# Arabidopsis thaliana DIR21 (Dirigent protein 21)

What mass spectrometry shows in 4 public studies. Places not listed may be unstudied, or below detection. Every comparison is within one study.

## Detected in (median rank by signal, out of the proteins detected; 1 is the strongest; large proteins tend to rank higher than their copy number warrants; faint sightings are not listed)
  whole plant	no. 3200 of 10000 (1 study)
  seedling	no. 3100 of 6800 (1 study)

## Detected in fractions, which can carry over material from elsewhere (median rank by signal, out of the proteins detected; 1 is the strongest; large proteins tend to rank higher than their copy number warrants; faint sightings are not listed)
  rosette, apoplast	no. 100 of 820 (1 study)

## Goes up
  apoplastic cell wall-associated proteins extracted with CaCl2 from rosettes of Arabidopsis thaliana accession N14; cold acclimation vs non-acclimated: 2.3x (n=4)

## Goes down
  roots of 11-day-old Arabidopsis thaliana seedlings; 10 mM KNO3 vs 1 mM KNO3, in Col-0 wild type: 2.2x (n=4)